Title: Aedes aegypti Complex I-B17 (5571429) [Q16WX6]

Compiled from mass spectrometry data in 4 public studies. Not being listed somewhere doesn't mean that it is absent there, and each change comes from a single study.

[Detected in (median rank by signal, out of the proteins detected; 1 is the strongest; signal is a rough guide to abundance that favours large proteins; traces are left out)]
  testis (Aedes aegypti with Wolbachia pipientis): no. 580 of 2400 (1 study)
  midgut: no. 710 of 2900 (1 study)
  embryo (Aedes aegypti with Wolbachia pipientis): no. 520 of 1000 (1 study)
  larva: no. 510 of 860 (1 study)
  Aag-2 cells (Aedes aegypti with Chikungunya virus): no. 720 of 1300 (1 study)
  Aag-2 cells: no. 780 of 1400 (1 study)